## SAOUHSC_00488 – Cysteine synthase in Staphylococcus aureus

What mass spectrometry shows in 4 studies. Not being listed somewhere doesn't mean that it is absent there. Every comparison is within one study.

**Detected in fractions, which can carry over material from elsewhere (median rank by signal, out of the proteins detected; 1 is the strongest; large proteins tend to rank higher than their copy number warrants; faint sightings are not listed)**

- cultured cells, culture medium	#180 of 590 (1 study)
- cultured cells, cell surface	#200 of 750 (1 study)

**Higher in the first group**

- Staphylococcus aureus USA300 JE2 strains grown in Mueller-Hinton broth | monensin-resistant mutant 2 vs susceptible parent strain | 1.3x (n=2)
- Staphylococcus aureus USA300 JE2 strains grown in Mueller-Hinton broth | monensin-resistant mutant 4 vs susceptible parent strain | 1.5x (n=2)

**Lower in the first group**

- ciprofloxacin-resistant Staphylococcus aureus (strain NCTC 8325 background) | A549 cell infection environment vs TSB medium | 2.5x (n=3)
- ciprofloxacin-sensitive Staphylococcus aureus (strain NCTC 8325 background) | A549 cell infection environment vs TSB medium | 2.4x (n=3)

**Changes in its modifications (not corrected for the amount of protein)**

- S209 phosphorylation (Q2G0Q8): Staphylococcus aureus NCTC 8325 cells | stp deletion vs wild type, both at pH 5.5 | 3.6x lower (n=4)
- S209 phosphorylation (Q2G0Q8): Staphylococcus aureus NCTC 8325 cells | acidic pH 5.5 vs pH 7.4, wild type | 8x higher (n=4)
- S213 phosphorylation (Q2G0Q8): Staphylococcus aureus NCTC 8325 cells | stp deletion vs wild type, both at pH 5.5 | 3.1x lower (n=4)
- S213 phosphorylation (Q2G0Q8): Staphylococcus aureus NCTC 8325 cells | acidic pH 5.5 vs pH 7.4, wild type | 5.3x higher (n=4)